Title: Testis secretory sperm-binding protein Li 236P (A0A140VKA9) in Homo sapiens

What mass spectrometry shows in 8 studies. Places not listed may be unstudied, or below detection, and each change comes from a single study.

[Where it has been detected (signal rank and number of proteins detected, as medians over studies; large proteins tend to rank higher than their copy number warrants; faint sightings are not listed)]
  liver microtissues	rank 760 of 1300 (1 study)
  blood platelets	rank 1500 of 4100 (1 study)
  craniopharyngioma	rank 1900 of 5300 (1 study)
  T24 cells	rank 1900 of 5700 (1 study)
  coronary artery smooth muscle cells	rank 1700 of 3600 (2 studies, 1400 to 2000)
  AML cells	rank 2800 of 5700 (1 study)
  T2 cells	rank 2700 of 4700 (1 study)